I79_014328 Galactokinase in Cricetulus griseus [G3HTU8]

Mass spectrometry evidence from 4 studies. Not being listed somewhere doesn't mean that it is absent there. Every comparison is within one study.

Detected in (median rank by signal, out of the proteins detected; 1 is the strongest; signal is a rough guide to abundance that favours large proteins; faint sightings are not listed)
- CHO-K1 cells [rank 580 of 3700 (4 studies, 350 to 750)]
- CHO-K1GS cells [rank 2200 of 4700 (1 study)]

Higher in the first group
- day 7 vs day 3 of fed-batch cultivation — CHO-K1 cells from 2 L bioreactor fed-batch cultivations — 1.6x (n=3)
- stationary phase (168 h) vs exponential growth phase (96 h) — non-antibody-producing CHO-K1GS cells grown in shake-flask culture — 1.7x (n=4)